**Plasmodium falciparum Casein kinase I (CK1)**

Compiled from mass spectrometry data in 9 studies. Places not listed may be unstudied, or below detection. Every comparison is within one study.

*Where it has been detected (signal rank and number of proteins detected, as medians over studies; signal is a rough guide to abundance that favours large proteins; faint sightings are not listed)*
gametocytes  no. 200 of 3300 (2 studies, 110 to 290)
ookinetes  no. 150 of 1400 (1 study)
stage V gametocytes  no. 260 of 2300 (1 study)
cultured cells  no. 360 of 3500 (3 studies, 280 to 400)
asexual blood stage (Plasmodium falciparum with Homo sapiens)  no. 670 of 5900 (1 study)

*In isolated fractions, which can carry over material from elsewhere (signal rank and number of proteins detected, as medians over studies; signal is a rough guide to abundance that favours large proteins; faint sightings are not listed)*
gametocytes, 25-35% sucrose fraction  no. 300 of 1600 (1 study)
gametocytes, 35-45% sucrose fraction  no. 480 of 1700 (1 study)

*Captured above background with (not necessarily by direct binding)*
streptavidin pull-downs from Plasmodium falciparum NF54 gametocytes | Md1-TurboID with biotin vs untagged wild type | 2.4× (n=3)
streptavidin pull-downs from schizont-stage Plasmodium falciparum NF54 parasites cultured in human erythrocytes | PfSAMS-GFP-BirA pull-down vs wild-type NF54 control pull-down | 2.5× (n=3)